== Gallus gallus PICALM (ENTH domain-containing protein) ==

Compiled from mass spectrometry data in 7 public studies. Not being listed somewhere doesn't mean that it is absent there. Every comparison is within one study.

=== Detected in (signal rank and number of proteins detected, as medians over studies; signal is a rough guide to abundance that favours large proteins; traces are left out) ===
  brain; rank 490 of 6300 (1 study)
  embryonic fibroblasts; rank 1200 of 2300 (1 study)
  chondrogenic micromass culture; rank 2300 of 5900 (1 study)
  liver; rank 3100 of 5300 (1 study)
  DT40 cells; rank 2700 of 4100 (1 study)
  bursa of Fabricius (Gallus gallus with Reticuloendotheliosis virus); rank 3300 of 5600 (1 study)
  midbrain; rank 3700 of 5800 (1 study)

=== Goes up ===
  day 15 vs day 1 of chondrogenic culture [chondrogenic micromass cultures from chicken embryonic limb bud chondroprogenitor cells]: 3x (n=3)
  day 6 vs day 1 of chondrogenic culture [chondrogenic micromass cultures from chicken embryonic limb bud chondroprogenitor cells]: 3.5x (n=3)